Title: ATP5F1A – ATP synthase subunit alpha in Macaca fascicularis

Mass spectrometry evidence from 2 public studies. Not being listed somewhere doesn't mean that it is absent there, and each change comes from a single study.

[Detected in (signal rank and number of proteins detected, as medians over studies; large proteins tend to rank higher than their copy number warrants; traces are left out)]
  spinal cord; rank 54 of 5200 (1 study)
  cerebral cortex; rank 57 of 5300 (1 study)

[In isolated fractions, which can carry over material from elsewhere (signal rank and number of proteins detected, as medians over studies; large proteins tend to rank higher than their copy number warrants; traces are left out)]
  cerebral cortex, synaptosomes; rank 9 of 7900 (1 study)